## Isocitrate dehydrogenase (icd2) in Cupriavidus necator

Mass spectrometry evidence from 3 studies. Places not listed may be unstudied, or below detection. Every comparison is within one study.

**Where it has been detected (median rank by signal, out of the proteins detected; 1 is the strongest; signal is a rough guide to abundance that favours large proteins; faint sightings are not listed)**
  cultured cells  no. 250 of 2000 (3 studies, 59 to 270)

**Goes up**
  Cupriavidus necator H16 cells from substrate-limited chemostats | dilution rate 0.25 per h vs 0.05 per h, both fructose-limited | 2.7× (n=4)
  Cupriavidus necator H16 cells from substrate-limited chemostats | dilution rate 0.25 per h vs 0.05 per h, both formate-limited | 2× (n=4)